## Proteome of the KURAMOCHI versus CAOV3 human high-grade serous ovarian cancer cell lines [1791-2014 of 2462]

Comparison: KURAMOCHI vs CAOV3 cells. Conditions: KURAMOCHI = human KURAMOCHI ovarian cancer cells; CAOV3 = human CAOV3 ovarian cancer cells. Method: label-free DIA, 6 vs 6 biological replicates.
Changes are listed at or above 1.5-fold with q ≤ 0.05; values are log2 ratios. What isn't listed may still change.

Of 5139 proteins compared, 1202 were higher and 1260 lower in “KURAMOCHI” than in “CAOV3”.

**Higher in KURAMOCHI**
NADH-ubiquinone oxidoreductase chain 4 (MT-ND4) [P03905]: +0.9; Protein scribble homolog (SCRIB) [Q14160]: +0.9; RNA-binding protein with serine-rich domain 1 (RNPS1) [Q15287]: +0.9; Large ribosomal subunit protein uL24m (MRPL24) [Q96A35]: +0.9; Procollagen-lysine,2-oxoglutarate 5-dioxygenase 2 (PLOD2) [O00469]: +0.9; Protein argonaute-3 (AGO3/AGO2/AGO1) [Q9H9G7]: +0.9; SUZ RNA-binding domain-containing (SZRD1) [Q7Z422]: +0.8; Acylglycerol kinase, mitochondrial (AGK) [Q53H12]: +0.8.
Syntaxin-6 (STX6) [O43752]: +0.8; U6 snRNA-associated Sm-like protein LSm2 (LSM2) [Q9Y333]: +0.8; Importin subunit alpha-7 (KPNA6) [O60684]: +0.8; Phosphatidylinositol-binding clathrin assembly protein (PICALM) [Q13492]: +0.8; Coactosin-like protein (COTL1) [Q14019]: +0.8; Rab GTPase-binding effector protein 1 (RABEP1) [Q15276]: +0.8; WD repeat-containing protein 70 (WDR70) [Q9NW82]: +0.8; Four and a half LIM domains protein 2 (FHL2) [Q14192]: +0.8.
Signal recognition particle receptor subunit alpha (SRPRA) [P08240]: +0.8; TSC22 domain family protein 2 (TSC22D2) [O75157]: +0.8; Condensin complex subunit 3 (NCAPG) [Q9BPX3]: +0.8; Protein SET (SET) [Q01105]: +0.8; Beta-mannosidase (MANBA) [O00462]: +0.8; Apoptosis regulator BAX (BAX) [Q07812]: +0.8; Nuclear envelope pore membrane protein POM 121 (POM121) [Q96HA1]: +0.8; Inorganic pyrophosphatase 2, mitochondrial (PPA2) [Q9H2U2]: +0.8.
Presequence protease, mitochondrial (PITRM1) [Q5JRX3]: +0.8; Inosine-5'-monophosphate dehydrogenase 1 (IMPDH1) [P20839]: +0.8; Beta-1,3-galactosyltransferase 6 (B3GALT6) [Q96L58]: +0.8; 2,4-dienoyl-CoA reductase [(3E)-enoyl-CoA-producing], mitochondrial (DECR1) [Q16698]: +0.8; Tumor protein D52 (TPD52) [P55327]: +0.8; Hepatoma-derived growth factor-related protein 2 (HDGFL2) [Q7Z4V5]: +0.8; Ubiquitin-conjugating enzyme E2 E1 (UBE2E1/UBE2E2) [P51965]: +0.8; BMP-2-inducible protein kinase (BMP2K) [Q9NSY1]: +0.8.
Craniofacial development protein 1 (CFDP1) [Q9UEE9]: +0.8; Heterochromatin protein 1-binding protein 3 (HP1BP3) [Q5SSJ5]: +0.8; Ras-related protein Rab-2A (RAB2A/RAB2B) [P61019]: +0.8; TIP41-like protein (TIPRL) [O75663]: +0.8; DNA topoisomerase 1 (TOP1) [P11387]: +0.8; LIM and senescent cell antigen-like-containing domain protein 1 (LIMS1) [P48059]: +0.8; NGFI-A-binding protein 1 (NAB1) [Q13506]: +0.8; Histone deacetylase 7 (HDAC7) [Q8WUI4]: +0.8.
Cullin-2 (CUL2) [Q13617]: +0.8; Adapter SH3BGRL (SH3BGRL) [O75368]: +0.8; Myosin light polypeptide 6 (MYL6) [P60660]: +0.8; Microtubule-actin cross-linking factor 1, isoforms 1/2/3/4/5 (MACF1) [Q9UPN3]: +0.8; Thiol S-methyltransferase TMT1B (TMT1B) [Q6UX53]: +0.8; Methylcrotonoyl-CoA carboxylase beta chain, mitochondrial (MCCC2) [Q9HCC0]: +0.8; Complement component 1 Q subcomponent-binding protein, mitochondrial (C1QBP) [Q07021]: +0.8; Polypyrimidine tract-binding protein 2 (PTBP2) [Q9UKA9]: +0.8.
Ras GTPase-activating protein-binding protein 2 (G3BP2) [Q9UN86]: +0.8; Ubiquitin conjugation factor E4 B (UBE4B) [O95155]: +0.8; Replication protein A 32 kDa subunit (RPA2) [P15927]: +0.8; Zinc finger CCCH domain-containing protein 11A (ZC3H11A) [O75152]: +0.8; TBC1 domain family member 17 (TBC1D17) [Q9HA65]: +0.8; Autophagy-related protein 2 homolog B (ATG2B) [Q96BY7]: +0.8; Solute carrier family 53 member 1 (XPR1) [Q9UBH6]: +0.8; Malate dehydrogenase, mitochondrial (MDH2) [P40926]: +0.8.
Insulin-like growth factor-binding protein 2 (IGFBP2) [P18065]: +0.8; Signal transducer and activator of transcription 1-alpha/beta (STAT1) [P42224]: +0.8; Dual specificity mitogen-activated protein kinase kinase 3 (MAP2K3) [P46734]: +0.8; Cofilin-1 (CFL1) [P23528]: +0.8; Pleckstrin homology domain-containing family F member 2 (PLEKHF2) [Q9H8W4]: +0.8; Branched-chain-amino-acid aminotransferase, mitochondrial (BCAT2) [O15382]: +0.8; 10 kDa heat shock protein, mitochondrial (HSPE1) [P61604]: +0.8; Charged multivesicular body protein 7 (CHMP7) [Q8WUX9]: +0.8.
GTPase-activating protein and VPS9 domain-containing protein 1 (GAPVD1) [Q14C86]: +0.8; Peroxiredoxin-1 (PRDX1) [Q06830]: +0.8; Malonyl-CoA-acyl carrier protein transacylase, mitochondrial (MCAT) [Q8IVS2]: +0.8; TBC1 domain family member 24 (TBC1D24) [Q9ULP9]: +0.8; E3 ubiquitin-protein ligase TRIM38 (TRIM38) [O00635]: +0.8; Mitochondrial Rho GTPase 2 (RHOT2) [Q8IXI1]: +0.8; Protein MEMO1 (MEMO1) [Q9Y316]: +0.8; Cytochrome c oxidase subunit 6B1 (COX6B1) [P14854]: +0.8.
E3 ubiquitin-protein ligase RBBP6 (RBBP6) [Q7Z6E9]: +0.8; Cytochrome b-c1 complex subunit Rieske, mitochondrial (UQCRFS1) [P47985]: +0.8; Cytosolic Fe-S cluster assembly factor NUBP1 (NUBP1) [P53384]: +0.8; Elongator complex protein 3 (ELP3) [Q9H9T3]: +0.8; Retinol dehydrogenase 13 (RDH13) [Q8NBN7]: +0.8; MORC family CW-type zinc finger protein 3 (MORC3) [Q14149]: +0.8; Ankycorbin (RAI14) [Q9P0K7]: +0.8; TNF receptor-associated factor 2 (TRAF2) [Q12933]: +0.8.
Growth factor receptor-bound protein 10 (GRB10) [Q13322]: +0.8; Sentrin-specific protease 3 (SENP3) [Q9H4L4]: +0.8; Selenocysteine-specific elongation factor (EEFSEC) [P57772]: +0.8; EF-hand domain-containing protein D1 (EFHD1) [Q9BUP0]: +0.8; Transport and Golgi organization protein 1 homolog (MIA3) [Q5JRA6]: +0.8; Eukaryotic translation initiation factor 5A-1 (EIF5A) [P63241]: +0.8; Prostaglandin E synthase 2 (PTGES2) [Q9H7Z7]: +0.8; Rho GTPase-activating protein 17 (ARHGAP17) [Q68EM7]: +0.8.
Importin-4 (IPO4) [Q8TEX9]: +0.8; Glutamyl-tRNA(Gln) amidotransferase subunit C, mitochondrial (GATC) [O43716]: +0.8; Cullin-7 (CUL7) [Q14999]: +0.8; Glucose-induced degradation protein 8 homolog (GID8) [Q9NWU2]: +0.8; Cysteine and glycine-rich protein 2 (CSRP2) [Q16527]: +0.8; PDZ and LIM domain protein 1 (PDLIM1) [O00151]: +0.8; NIF3-like protein 1 (NIF3L1) [Q9GZT8]: +0.8; CTTNBP2 N-terminal-like protein (CTTNBP2NL) [Q9P2B4]: +0.8.
F-box-like/WD repeat-containing protein TBL1XR1 (TBL1XR1) [Q9BZK7]: +0.8; ADP-ribose pyrophosphatase, mitochondrial (NUDT9) [Q9BW91]: +0.8; Glutamate dehydrogenase 1, mitochondrial (GLUD1/GLUD2) [P00367]: +0.8; Syntaxin-binding protein 1 (STXBP1) [P61764]: +0.8; Developmentally-regulated GTP-binding protein 2 (DRG2) [P55039]: +0.8; Mesoderm induction early response protein 1 (MIER1) [Q8N108]: +0.8; 6-phosphogluconate dehydrogenase, decarboxylating (PGD) [P52209]: +0.8; Ras-related protein Rab-13 (RAB13) [P51153]: +0.8.
RNA-binding protein FUS (FUS) [P35637]: +0.8; Heat shock protein 75 kDa, mitochondrial (TRAP1) [Q12931]: +0.8; Serine/threonine-protein kinase TBK1 (TBK1) [Q9UHD2]: +0.8; Drebrin (DBN1) [Q16643]: +0.8; Cyclic AMP-responsive element-binding protein 1 (CREB1) [P16220]: +0.8; Protein polybromo-1 (PBRM1) [Q86U86]: +0.8; Prolyl endopeptidase-like (PREPL) [Q4J6C6]: +0.8; Integrin beta-5 (ITGB5) [P18084]: +0.8.

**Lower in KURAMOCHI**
Teneurin-3 (TENM3) [Q9P273]: -0.9; Nucleoplasmin-3 (NPM3) [O75607]: -0.9; Arginase-2, mitochondrial (ARG2) [P78540]: -0.9; Protein unc-45 homolog A (UNC45A) [Q9H3U1]: -0.9; Small COPII coat GTPase SAR1A (SAR1A) [Q9NR31]: -0.9; NADH dehydrogenase [ubiquinone] iron-sulfur protein 8, mitochondrial (NDUFS8) [O00217]: -0.9; Bifunctional methylenetetrahydrofolate dehydrogenase/cyclohydrolase, mitochondrial (MTHFD2) [P13995]: -0.9; Translation initiation factor eIF2B subunit beta (EIF2B2) [P49770]: -0.9; ATP-dependent RNA helicase SUPV3L1, mitochondrial (SUPV3L1) [Q8IYB8]: -0.9; Cullin-4B (CUL4B) [Q13620]: -0.9; Protein HEXIM1 (HEXIM1) [O94992]: -0.9; RNA-binding protein 34 (RBM34) [P42696]: -0.9.
Solute carrier family 2, facilitated glucose transporter member 1 (SLC2A1) [P11166]: -0.9; Cell division cycle protein 20 homolog (CDC20) [Q12834]: -0.9; Protein tyrosine phosphatase type IVA 2 (PTP4A2/PTP4A1) [Q12974]: -0.9; Heat shock protein beta-1 (HSPB1) [P04792]: -0.9; Persulfide dioxygenase ETHE1, mitochondrial (ETHE1) [O95571]: -0.9; Galactosylgalactosylxylosylprotein 3-beta-glucuronosyltransferase 3 (B3GAT3) [O94766]: -0.9; Snurportin-1 (SNUPN) [O95149]: -0.9; Rho-associated protein kinase 2 (ROCK2) [O75116]: -0.9; N-acetylglucosamine-6-sulfatase (GNS) [P15586]: -0.9; 5-hydroxymethyl-dUMP N-hydrolase (DNPH1) [O43598]: -0.9; Thioredoxin reductase 2, mitochondrial (TXNRD2) [Q9NNW7]: -0.9; Gephyrin (GPHN) [Q9NQX3]: -0.9.
Coiled-coil and C2 domain-containing protein 1B (CC2D1B) [Q5T0F9]: -0.9; NADH dehydrogenase [ubiquinone] 1 beta subcomplex subunit 3 (NDUFB3) [O43676]: -0.9; Elongator complex protein 1 (ELP1) [O95163]: -0.9; Protein LTV1 homolog (LTV1) [Q96GA3]: -0.9; Serine--tRNA ligase, cytoplasmic (SARS1) [P49591]: -0.9; Non-structural maintenance of chromosomes element 3 homolog (NSMCE3) [Q96MG7]: -0.9; Ribosome quality control complex subunit TCF25 (TCF25) [Q9BQ70]: -0.9; Alpha-crystallin B chain (CRYAB) [P02511]: -0.9; Insulin-degrading enzyme (IDE) [P14735]: -0.9; Ras-related protein Rap-2b (RAP2B) [P61225]: -0.9; Secernin-2 (SCRN2) [Q96FV2]: -0.9; Elongation factor-like GTPase 1 (EFL1) [Q7Z2Z2]: -0.9.
ATPase GET3 (GET3) [O43681]: -0.8; Heterogeneous nuclear ribonucleoprotein H3 (HNRNPH3) [P31942]: -0.8; Protein cereblon (CRBN) [Q96SW2]: -0.8; Ephrin type-B receptor 4 (EPHB4) [P54760]: -0.8; RNA-binding protein 28 (RBM28) [Q9NW13]: -0.8; Inositol 1,4,5-trisphosphate-gated calcium channel ITPR1 (ITPR1) [Q14643]: -0.8; Sodium/potassium-transporting ATPase subunit beta-1 (ATP1B1) [P05026]: -0.8; Methionine adenosyltransferase 2 subunit beta (MAT2B) [Q9NZL9]: -0.8; Tight junction protein 2 (TJP2) [Q9UDY2]: -0.8; Immunoglobulin-binding protein 1 (IGBP1) [P78318]: -0.8; MYG1 exonuclease (MYG1) [Q9HB07]: -0.8; Proteasome inhibitor PI31 subunit (PSMF1) [Q92530]: -0.8.
GTP-binding protein 4 (GTPBP4) [Q9BZE4]: -0.8; Probable E3 ubiquitin-protein ligase HERC4 (HERC4) [Q5GLZ8]: -0.8; Protein cholesin (CHLSN) [Q9BRJ6]: -0.8; Protein Niban 1 (NIBAN1) [Q9BZQ8]: -0.8; HEAT repeat-containing protein 5B (HEATR5B) [Q9P2D3]: -0.8; THO complex subunit 3 (THOC3) [Q96J01]: -0.8; ATP-binding cassette sub-family F member 1 (ABCF1) [Q8NE71]: -0.8; Peptidyl-prolyl cis-trans isomerase NIMA-interacting 4 (PIN4) [Q9Y237]: -0.8; Ubiquitin carboxyl-terminal hydrolase 39 (USP39) [Q53GS9]: -0.8; Twinfilin-1 (TWF1) [Q12792]: -0.8; PRA1 family protein 2 (PRAF2) [O60831]: -0.8; Protein canopy homolog 3 (CNPY3) [Q9BT09]: -0.8.
Tubulin beta-2A chain (TUBB2A/TUBB2B) [Q13885]: -0.8; Serine/threonine-protein phosphatase 4 regulatory subunit 1 (PPP4R1) [Q8TF05]: -0.8; Pescadillo homolog (PES1) [O00541]: -0.8; Sortilin (SORT1) [Q99523]: -0.8; WD repeat-containing protein 44 (WDR44) [Q5JSH3]: -0.8; Nucleolar protein 16 (NOP16) [Q9Y3C1]: -0.8; Guanine nucleotide-exchange factor SEC12 (PREB) [Q9HCU5]: -0.8; Vesicle-associated membrane protein-associated protein A (VAPA) [Q9P0L0]: -0.8; DNA polymerase delta catalytic subunit (POLD1) [P28340]: -0.8; Nucleolar protein 11 (NOL11) [Q9H8H0]: -0.8; Neuronal-specific septin-3 (SEPTIN3) [Q9UH03]: -0.8; Fatty acid-binding protein 5 (FABP5) [Q01469]: -0.8.
26S proteasome regulatory subunit 6A (PSMC3) [P17980]: -0.8; Integrin beta-1 (ITGB1) [P05556]: -0.8; Thyroid receptor-interacting protein 11 (TRIP11) [Q15643]: -0.8; Acyl-CoA-binding domain-containing protein 7 (ACBD7) [Q8N6N7]: -0.8; Atlastin-2 (ATL2) [Q8NHH9]: -0.8; Tripartite motif-containing protein 26 (TRIM26) [Q12899]: -0.8; Ubiquitin-protein ligase E3A (UBE3A) [Q05086]: -0.8; THO complex subunit 1 (THOC1) [Q96FV9]: -0.8; Complement C3 (C3) [P01024]: -0.8; Charged multivesicular body protein 2b (CHMP2B) [Q9UQN3]: -0.8; Ribosomal protein S6 kinase beta-1 (RPS6KB1) [P23443]: -0.8; Ribosomal protein uL30-like (RPL7L1) [Q6DKI1]: -0.8.
Tetratricopeptide repeat protein 1 (TTC1) [Q99614]: -0.8; Nucleotide exchange factor SIL1 (SIL1) [Q9H173]: -0.8; Cyclin-dependent kinase 4 (CDK4) [P11802]: -0.8; Acireductone dioxygenase (ADI1) [Q9BV57]: -0.8; La-related protein 4B (LARP4B) [Q92615]: -0.8; Glycogen phosphorylase, liver form (PYGL) [P06737]: -0.8; Aldehyde dehydrogenase family 3 member A2 (ALDH3A2) [P51648]: -0.8; Valine--tRNA ligase, mitochondrial (VARS2) [Q5ST30]: -0.8; C-type mannose receptor 2 (MRC2) [Q9UBG0]: -0.8; Sorting nexin-27 (SNX27) [Q96L92]: -0.8; Calcium/calmodulin-dependent protein kinase type II subunit gamma (CAMK2G) [Q13555]: -0.8; BAG family molecular chaperone regulator 2 (BAG2) [O95816]: -0.8.
Arf-GAP domain and FG repeat-containing protein 1 (AGFG1) [P52594]: -0.8; Density-regulated protein (DENR) [O43583]: -0.8; Ubiquitin-like protein 4A (UBL4A) [P11441]: -0.8; THO complex subunit 4 (ALYREF) [Q86V81]: -0.8; Eukaryotic translation initiation factor 4 gamma 2 (EIF4G2) [P78344]: -0.8; 6-pyruvoyl tetrahydrobiopterin synthase (PTS) [Q03393]: -0.8; Ubiquitin-associated protein 2 (UBAP2) [Q5T6F2]: -0.8; Proliferation-associated protein 2G4 (PA2G4) [Q9UQ80]: -0.8; Nucleolar GTP-binding protein 2 (GNL2) [Q13823]: -0.8; ATP-dependent RNA helicase DDX50 (DDX50) [Q9BQ39]: -0.8; Cell cycle control protein 50A (TMEM30A) [Q9NV96]: -0.8; ATP synthase mitochondrial F1 complex assembly factor 1 (ATPAF1) [Q5TC12]: -0.8.
Adipose-secreted signaling protein (ADISSP) [Q9GZN8]: -0.8; 5'-nucleotidase (NT5E) [P21589]: -0.8; NADH dehydrogenase [ubiquinone] 1 alpha subcomplex assembly factor 4 (NDUFAF4) [Q9P032]: -0.8; Calcium-transporting ATPase type 2C member 1 (ATP2C1) [P98194]: -0.8.